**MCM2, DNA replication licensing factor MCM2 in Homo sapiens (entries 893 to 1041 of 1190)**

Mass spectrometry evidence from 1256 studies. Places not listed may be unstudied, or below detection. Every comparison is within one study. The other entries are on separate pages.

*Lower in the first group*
- cisplatin vs dimethylformamide vehicle [human A549 lung carcinoma cells]: 3-fold (n=5)
- 4 Gy ionizing radiation vs unirradiated, both control siRNA [human A549 lung carcinoma cells]: 1.7-fold (n=3)
- 4 Gy ionizing radiation vs unirradiated, both PRDX6 knockdown [human A549 lung carcinoma cells]: 2-fold (n=3)
- doxycycline-induced EWSR1-FLI1 knockdown vs untreated [human A673 Ewing sarcoma cells with doxycycline-inducible EWSR1-FLI1 shRNA]: 1.9-fold (n=3)
- LPS (24 h) vs untreated [differentiated polarized monolayers of human ARPE-19 cells]: 1.5-fold (n=3)
- osteogenic induction for 14 days vs growth medium (day 0), mock control cells [human ASC/TERT1 adipose-derived mesenchymal stem cells carrying an empty vector]: 1.7-fold (n=3)
- osteogenic induction for 14 days vs growth medium (day 0), control shRNA cells [human ASC/TERT1 adipose-derived mesenchymal stem cells carrying a control shRNA vector]: 1.6-fold (n=3)
- 24 h after induction vs uninduced, both DMSO vehicle [chromatin fraction of human BLaER1 cells]: 1.5-fold (n=3)
- 20 µM E2 vs untreated [human BT474 breast cancer cells]: 1.7-fold (n=4)
- day 25 vs day 0 of differentiation [human cerebral organoids derived from stem cells]: 1.5-fold (n=4)
- day 43 vs day 0 of differentiation [human cerebral organoids derived from stem cells]: 1.6-fold (n=4)
- day 70 vs day 0 of differentiation [human cerebral organoids derived from stem cells]: 2.2-fold (n=4)
- day 120 vs day 0 of differentiation [human cerebral organoids derived from stem cells]: 2.5-fold (n=4)
- doxycycline-induced EWSR1-ERG knockdown vs untreated [human CHLA-25 Ewing sarcoma cells with doxycycline-inducible EWSR1-ERG shRNA]: 1.7-fold (n=3)
- 1% O2 for 24 h then 24 h normoxia vs healthy normoxia [choroid plexus organoids grown from a human stem cell line]: 2.3-fold (n=9)
- differentiated cells vs stem cells [differentiated epithelial cells of human colon organoids grown in vitro vs stem cells of human colon organoids grown in vitro]: 1.7-fold (n=3)
- IKKα knockout vs wild type [human colorectal cancer patient-derived organoid cells]: 2.6-fold (n=3)
- neurons vs neural progenitor cells [cortical neurons differentiated from human induced pluripotent stem cells vs neural progenitor cells differentiated from human induced pluripotent stem cells]: 3.6-fold (n=6)
- cortical organoids (IDMA medium) vs undifferentiated iPSCs [10-week cortical organoids differentiated from human induced pluripotent stem cells vs human induced pluripotent stem cells (UCLiOO017-A-1 line)]: 17-fold (n=3)
- cortical organoids (BrainPhys medium) vs undifferentiated iPSCs [10-week cortical organoids differentiated from human induced pluripotent stem cells vs human induced pluripotent stem cells (UCLiOO017-A-1 line)]: 20-fold (n=3)
- everolimus vs DMSO [CT5-3hTERT cancer-associated fibroblast spheroids]: 3.1-fold (n=3)
- luminespib vs DMSO [CT5-3hTERT cancer-associated fibroblast spheroids]: 4.2-fold (n=3)
- omipalisib vs DMSO [CT5-3hTERT cancer-associated fibroblast spheroids]: 3.3-fold (n=3)
- 14 days of differentiation (PBS) vs undifferentiated [human neural stem cells differentiated in culture for 14 days vs human neural stem cells in culture]: 1.9-fold (n=3)
- 30 days of differentiation vs undifferentiated stem cells [human neocortex-derived neuroepithelial stem cell cultures]: 5.8-fold (n=3)
- 60 days of differentiation vs undifferentiated stem cells [human neocortex-derived neuroepithelial stem cell cultures]: 7.8-fold (n=3)
- 90 days of differentiation vs undifferentiated stem cells [human neocortex-derived neuroepithelial stem cell cultures]: 5.6-fold (n=3)
- 120 days of differentiation vs undifferentiated stem cells [human neocortex-derived neuroepithelial stem cell cultures]: 7.6-fold (n=2)
- 3D bioreactor vs 2D plate culture, exomeres [conditioned medium of human DiFi colorectal cancer cells]: quantified only in Exomere 2D (n=3)
- embryoid body differentiation vs undifferentiated stem cells [embryoid bodies differentiated from human HS980 embryonic stem cells vs human HS980 embryonic stem cells]: 1.4-fold (n=3)
- orthochromatic stage vs polychromatophilic stage [FACS-sorted erythroid cells from in vitro differentiation of human CD34+ hematopoietic stem and progenitor cells]: 1.6-fold (n=4)
- doxycycline-induced EWSR1-FLI1 knockdown vs untreated [human EW-22 Ewing sarcoma cells with doxycycline-inducible EWSR1-FLI1 shRNA]: 2.6-fold (n=3)
- doxycycline-induced EWSR1-ERG knockdown vs untreated [human EW-3 Ewing sarcoma cells with doxycycline-inducible EWSR1-ERG shRNA]: 1.7-fold (n=3)
- YRDC knockdown vs control knockdown, both in high threonine medium [human GSC456 glioblastoma stem cells]: 1.3-fold (n=4)
- hydrocortisone (2.75 µM, 48 h) vs vehicle [human H1944 lung adenocarcinoma cells grown after hormone deprivation]: 1.6-fold (n=3)
- gefitinib-resistant HCC827/GR vs parental HCC827 [human HCC827 lung adenocarcinoma cells]: 2.6-fold (n=3)
- TGFB1 (10 ng/mL, 48 h) vs untreated [human HCCLM3 hepatocellular carcinoma cells]: 2-fold (n=3)
- COX6B1 knockout vs wild type [human HEK293 cells]: 1.5-fold (n=3)
- ATP5F1B knockout vs wild type [human HEK293 cells]: 1.5-fold (n=3)
- day 12 of hepatogenic differentiation vs day 0 undifferentiated [human induced pluripotent stem cells undergoing hepatogenic differentiation]: 12-fold (n=4)
- day 12 of HC3X differentiation vs day 0 undifferentiated [human induced pluripotent stem cells undergoing hepatogenic differentiation]: 12-fold (n=4)
- day 20 of HC3X differentiation vs day 0 undifferentiated [human induced pluripotent stem cells undergoing hepatogenic differentiation]: 53-fold (n=4)
- HNF4A SUMO consensus motif mutant (K365R, D367A) vs wild type, at day 9 [hepatic progenitor cells (day 9 of differentiation) derived from human embryonic stem cells]: 1.9-fold (n=4)
- simvastatin (25 µM, 48 h) vs vehicle control [human HepG2 cells]: 2.8-fold (n=3, technical repeats)
- testosterone, follistatin and myokine cocktail combined vs untreated [human embryonic stem cell-derived skeletal muscle myotubes (GENEA016 line) differentiated in culture]: 1.9-fold (n=3)
- follistatin vs untreated [human embryonic stem cell-derived skeletal muscle myotubes (GENEA016 line) differentiated in culture]: 1.8-fold (n=3)
- miR-940 overexpression vs control pre-miR transfection [human HT-1080 fibrosarcoma cells]: 1.9-fold (n=4)
- PHD2 and GSTP1 double knockout vs control [human HT29 colorectal cancer cells]: 2.6-fold (n=3)
- ionizing radiation-induced senescence vs proliferating cells [human hTERT RPE-1 retinal pigment epithelial cells]: 13-fold (n=4)
- poliovirus (4 h) vs mock [polysomes isolated from human Huh7 cells]: 2.4-fold (n=3)
- day 7 vs day 0 of differentiation [human imBMEP-A immortalized bone marrow erythroid progenitor cells]: 1.8-fold (n=8)
- replicative senescent vs proliferative [NP-40-insoluble fraction of human IMR90 lung fibroblasts]: 2.3-fold (n=4)
- replicative senescent vs proliferative, both ATP-supplemented [NP-40-insoluble fraction of human IMR90 lung fibroblasts]: 2.5-fold (n=4)
- replicative senescent vs proliferative [NP-40-soluble fraction of human IMR90 lung fibroblasts]: 2.6-fold (n=4)
- replicative senescent vs proliferative, both ATP-supplemented [NP-40-soluble fraction of human IMR90 lung fibroblasts]: 2.7-fold (n=4)
- replicative senescent vs proliferative [total lysate of human IMR90 lung fibroblasts]: 2.7-fold (n=4)
- Inflachromene (5 days) vs untreated [proliferative early-passage human IMR90 lung fibroblasts]: 17-fold (n=3)
- serum starvation (0.01% FBS, 1 day) vs complete medium [proliferative early-passage human IMR90 lung fibroblasts]: 4.1-fold (n=3)
- hydrogen peroxide (2 h, lysed 24 h later) vs untreated [proliferative early-passage human IMR90 lung fibroblasts]: 1.5-fold (n=3)
- replicative senescence vs proliferative cells [human IMR90 lung fibroblasts]: 2-fold (n=4)
- replicative senescence vs proliferative [human IMR90 lung fibroblasts]: 1.6-fold (n=4)
- replicative senescence vs proliferative, both treated with 8 uM Bortezomib for 4 h [human IMR90 lung fibroblasts]: 1.7-fold (n=4)
- induced hepatocytes vs iPSCs, both control [induced hepatocytes differentiated from human iPSCs in culture vs human induced pluripotent stem cells]: 12-fold (n=5)
- Ngn2-induced neurons (18 days) vs hiPSCs [human hiPSC-derived Ngn2-induced neurons vs human hiPSCs]: 4.4-fold (n=2)
- day 6 vs day 0 of neuronal differentiation [H9 human embryonic stem cells differentiating into induced neurons by NGN2 induction]: 1.3-fold (n=2)
- day 10 vs day 0 of neuronal differentiation [H9 human embryonic stem cells differentiating into induced neurons by NGN2 induction]: 1.5-fold (n=2)
- day 12 vs day 0 of neuronal differentiation [H9 human embryonic stem cells differentiating into induced neurons by NGN2 induction]: 1.6-fold (n=2)
- 9 days of differentiation vs undifferentiated iPSCs [human iPSC-derived NGN2-induced glial-free excitatory neurons (igNeurons) differentiated from iPSCs]: 32-fold (n=3)
- day 15 vs day 9 of differentiation [human iPSC-derived NGN2-induced glial-free excitatory neurons (igNeurons) differentiated from iPSCs]: 3.3-fold (n=3)
- day 40 neurons vs undifferentiated iPSCs [human iPSC-derived NGN2-induced glial-free excitatory neurons (igNeurons) differentiated from iPSCs]: 4800-fold (n=3)
- day 7 of neuronal induction vs undifferentiated iPSCs [human iPSC-derived cells carrying doxycycline-inducible NGN2, cultured feeder-free]: 12-fold (n=3)
- day 14 of neuronal induction vs undifferentiated iPSCs [human iPSC-derived cells carrying doxycycline-inducible NGN2, cultured feeder-free]: 4.4-fold (n=3)
- 2D monolayer vs 3D enteroid, both in organoid growth medium [human enteroid-derived intestinal epithelial cell monolayers vs human 3D intestinal enteroids]: 5.5-fold (n=3)
- pro-fibrotic conditions (no bFGF, higher seeding density) vs control (bFGF) [decellularized extracellular matrix deposited by iPSC-derived cardiac fibroblasts]: 1.9-fold (n=3)
- day 60 vs day 5 of maturation, wild type [human iPSC-derived cardiomyocytes]: 3.7-fold (n=3)
- day 60 vs day 5 of maturation, cTnC D65A mutant [human iPSC-derived cardiomyocytes]: 4.8-fold (n=3)
- iPSC-derived endothelial cells (day 21) vs undifferentiated iPSCs [human iPSC-derived endothelial cells vs human induced pluripotent stem cells]: 36-fold (n=3)
- day 17 of differentiation vs day 0 [human induced pluripotent stem cells differentiated into keratinocytes in culture]: 5.6-fold (n=5)
- day 7 of neuronal differentiation vs undifferentiated iPSCs [human KOLF2.1J iPSCs differentiated into neurons in culture]: 8.2-fold (n=5)
- day 10 of neuronal differentiation vs undifferentiated iPSCs [human KOLF2.1J iPSCs differentiated into neurons in culture]: 18-fold (n=5)
- day 14 of neuronal differentiation vs undifferentiated iPSCs [human KOLF2.1J iPSCs differentiated into neurons in culture]: 20-fold (n=5)
- day 21 of neuronal differentiation vs undifferentiated iPSCs [human KOLF2.1J iPSCs differentiated into neurons in culture]: 15-fold (n=5)
- day 28 of neuronal differentiation vs undifferentiated iPSCs [human KOLF2.1J iPSCs differentiated into neurons in culture]: 14-fold (n=5)
- day 5 vs day 0 of doxycycline-induced NGN3 differentiation [human NGN3-inducible iPSC-derived neurons (NGN3m line) differentiated in culture]: 3.5-fold (n=3)
- day 5 vs day 3 of doxycycline-induced NGN3 differentiation [human NGN3-inducible iPSC-derived neurons (NGN3m line) differentiated in culture]: 2.7-fold (n=3)
- day 4 of differentiation vs day 0 iPSCs [human Ff-I01 iPSCs differentiated into hepatocyte-like cells in 2D culture]: 2.6-fold (n=2)
- day 7 of differentiation vs day 0 iPSCs [human Ff-I01 iPSCs differentiated into hepatocyte-like cells in 2D culture]: 3.4-fold (n=3)
- day 9 of differentiation vs day 0 iPSCs [human Ff-I01 iPSCs differentiated into hepatocyte-like cells in 2D culture]: 3.9-fold (n=3)
- day 11 of differentiation vs day 0 iPSCs [human Ff-I01 iPSCs differentiated into hepatocyte-like cells in 2D culture]: 5.4-fold (n=3); this study has 3 more such comparisons
- basal-out suspension culture vs Matrigel culture, both in differentiation medium for 6 days [human jejunal enteroids derived from adult stem cells]: 2-fold (n=4)
- apical-out suspension culture vs Matrigel culture, both in differentiation medium for 6 days [human jejunal enteroids derived from adult stem cells]: 17-fold (n=4)
- MYLIP knockdown vs non-targeting control [lysosomes isolated by Lyso-IP from human K562 CRISPRi cells (total lysosomal extract)]: 1.6-fold (n=3)
- ATP6V1E1 knockdown vs non-targeting control [lysosomes isolated by Lyso-IP from human K562 CRISPRi cells (total lysosomal extract)]: 2.6-fold (n=3)
- 50 µM forskolin (24 h) vs ethanol solvent control [human KGN granulosa tumor cells]: 1.9-fold (n=3)
- differentiation day 1 (24 h) vs proliferating myoblasts (day -1) [immortalized human KM155C25 skeletal muscle satellite cells]: 1.4-fold (n=3)
- differentiation day 2 (48 h) vs proliferating myoblasts (day -1) [immortalized human KM155C25 skeletal muscle satellite cells]: 1.9-fold (n=3)
- differentiation day 3 (72 h) vs proliferating myoblasts (day -1) [immortalized human KM155C25 skeletal muscle satellite cells]: 2.2-fold (n=3)
- differentiation day 4 (96 h) vs proliferating myoblasts (day -1) [immortalized human KM155C25 skeletal muscle satellite cells]: 2.3-fold (n=3)
- 10 nM R1881 vs ethanol vehicle [human LNCaP cells grown in charcoal-stripped serum medium]: 4.1-fold (n=3)
- day 15 of differentiation vs day 0, wild type [human LUHMES cells differentiated towards neurons in culture]: 5.5-fold (n=3)
- M1 macrophages vs monocytes [monocyte-derived myeloid cells from healthy human blood donors vs monocytes from healthy human blood donors]: quantified only in Monocytes (n=3)
- TGF-β1 (10 days) vs untreated [human MCF10A cells]: 1.6-fold (n=2)
- FGF2 (24 h) vs control [human MCF-7 breast cancer cells]: 1.5-fold (n=3)
- STARD7 shRNA knockdown vs control shRNA [human MCF7 breast cancer cells]: 1.9-fold (n=3)
- PLXNB2 siRNA knockdown vs control siRNA, both as clusters [human MDA-MB-231 breast cancer cells]: 1.8-fold (n=3)
- CD44 siRNA knockdown vs control [human MDA-MB-231 breast cancer cells]: 1.6-fold (n=3)
- palbociclib (7 days) vs DMSO, in serum-containing medium [human MDA-MB-231 breast cancer cells]: 2-fold (n=2)
- palbociclib (7 days) vs DMSO, serum-free medium for the last 24 h [human MDA-MB-231 breast cancer cells]: 1.8-fold (n=3)
- CPYPP (10 µM, 24 h) vs untreated [human MDA-MB-435 cells]: 1.6-fold (n=2)
- doxycycline-induced CTTN knockdown vs uninduced [Mel-167 circulating melanoma tumor cell line with doxycycline-inducible CTTN shRNA]: 1.6-fold (n=3)
- doxycycline-induced EWSR1-FLI1 knockdown vs untreated [human MHH-ES-1 Ewing sarcoma cells with doxycycline-inducible EWSR1-FLI1 shRNA]: 2.9-fold (n=3)
- palbociclib (24 h) vs DMSO [human MM.1S multiple myeloma cells]: 1.4-fold (n=2)
- crenolanib plus HPI-1 combination vs DMSO control [human MOLM-14 acute myeloid leukemia cells]: 1.4-fold (n=3)
- differentiation time point 10 vs time point 1 [human iPSC-derived patterned motor neurons]: 2.8-fold (n=2)
- differentiation medium vs proliferation medium [immortalized human skeletal muscle cells (7304.1 line) in differentiation medium vs immortalized human skeletal muscle cells (7304.1 line) in proliferation medium]: 1.6-fold (n=3)
- day 10 vs day 1 of differentiation, without IGF1 [primary human myotubes differentiated in culture from skeletal muscle myoblasts in serum-free medium]: 1.8-fold (n=4)
- day 10 vs day 1 of differentiation, with IGF1 [primary human myotubes differentiated in culture from skeletal muscle myoblasts in serum-free medium]: 2-fold (n=4)
- neural progenitor cells vs pluripotent stem cells [neural progenitor cells differentiated from human induced pluripotent stem cells vs human induced pluripotent stem cells]: 2.3-fold (n=6)
- 3D neurosphere culture vs 2D monolayer culture [iPSC-derived neural stem cells from human donors]: 1.5-fold (n=5)
- DOT1L inhibitor plus EZH2 inhibitor vs DMSO [human OCI-Ly18 diffuse large B cell lymphoma cells]: 1.7-fold (n=4)
- doxycycline-induced CDS2 knockout vs DMSO vehicle [human OMM2.5 uveal melanoma cells expressing Cas9 with a doxycycline-inducible CDS2 sgRNA]: 1.5-fold (n=3)
- BCL2 inhibitor (72 h) vs DMSO [human high-grade serous ovarian cancer cells]: 3.3-fold (n=3)
- MEK inhibitor (72 h) vs DMSO [human high-grade serous ovarian cancer cells]: 2-fold (n=3)
- sotorasib (5 days) vs DMSO [human pancreatic ductal adenocarcinoma cells]: 1.7-fold (n=3)
- day 59 duct-like organoids vs day 13 pancreatic progenitors [pancreatic cells differentiated in vitro from human embryonic stem cell line HUES8]: 2.2-fold (n=3)
- PC3 prostate cancer cells vs benign RWPE-1 cells, both in MEM [human PC3 prostate cancer cells vs human RWPE-1 benign prostate epithelial cells]: 2-fold (n=3)
- β-boswellic acid (50 µM, 48 h) vs untreated [human PC-3 prostate cancer cells]: 1.8-fold (n=3)
- doxycycline-induced EWSR1-FLI1 knockdown vs untreated [human POE Ewing sarcoma cells with doxycycline-inducible EWSR1-FLI1 shRNA]: 1.6-fold (n=3)
- castration-resistant VCaP-CR vs hormone-naive VCaP tumours [orthotopic tumours from human VCaP prostate cancer cells grown in the prostate of male nude mice]: 3.5-fold (n=3)
- doxycycline-induced EWSR1-FLI1 knockdown vs untreated [human RD-ES Ewing sarcoma cells with doxycycline-inducible EWSR1-FLI1 shRNA]: 1.7-fold (n=3)
- day 3 vs day 0 of neuronal induction, 2D culture [human ReNcell neural stem cells differentiated into neurons]: 3.3-fold (n=2)
- day 8 vs day 0 of neuronal induction, 2D culture [human ReNcell neural stem cells differentiated into neurons]: 8.1-fold (n=2)
- day 18 vs day 0 of neuronal induction, 2D culture [human ReNcell neural stem cells differentiated into neurons]: 4.4-fold (n=2)
- day 3 vs day 0 of neuronal induction, 3D culture [human ReNcell neural stem cells differentiated into neurons]: 2.3-fold (n=2); this study has 2 more such comparisons
- palbociclib 6 days vs 2 days [human RPE1 cells arrested in G1 with palbociclib]: 1.7-fold (n=3)
- rosiglitazone vs DMSO (4 days) [in vitro differentiated human SGBS adipocytes]: 1.5-fold (n=4)
- 10 µM TBBPA vs DMSO (4 days) [in vitro differentiated human SGBS adipocytes]: 2.2-fold (n=4)
- 10 µM TCBPA vs DMSO (4 days) [in vitro differentiated human SGBS adipocytes]: 2.1-fold (n=4)
- rosiglitazone vs DMSO (8 days) [in vitro differentiated human SGBS adipocytes]: 1.7-fold (n=3); this study has 2 more such comparisons
- differentiated vs undifferentiated, wild type [human SH-SY5Y neuroblastoma cells]: 1.9-fold (n=3)
- FT671 vs DMSO, undifferentiated [human SH-SY5Y neuroblastoma cells]: 1.6-fold (n=3)
- retinoic acid in 10% FBS for 6 days vs undifferentiated [human SH-SY5Y neuroblastoma cells]: 1.8-fold (n=3)
- retinoic acid then retinoic acid plus TPA in 10% FBS for 6 days vs undifferentiated [human SH-SY5Y neuroblastoma cells]: 2.7-fold (n=3)
- retinoic acid then retinoic acid plus TPA in 3% FBS for 6 days vs undifferentiated [human SH-SY5Y neuroblastoma cells]: 1.6-fold (n=3)
- differentiation for 10 days vs undifferentiated, wild type [human SH-SY5Y neuroblastoma cells]: 8.7-fold (n=3)
- 10-fold excess cysteine vs complete medium (24 h) [human SKBR3 cells]: 1.7-fold (n=3)
- chronic vs acute stimulation at day 6 [in vitro stimulated primary human T cells]: 1.6-fold (n=3)
- day 60 vs day 40 [intact dorsal forebrain-enriched telencephalic organoids grown from human H9 embryonic stem cells]: 1.3-fold (n=3)
- day 90 vs day 60 [intact dorsal forebrain-enriched telencephalic organoids grown from human H9 embryonic stem cells]: 1.4-fold (n=3)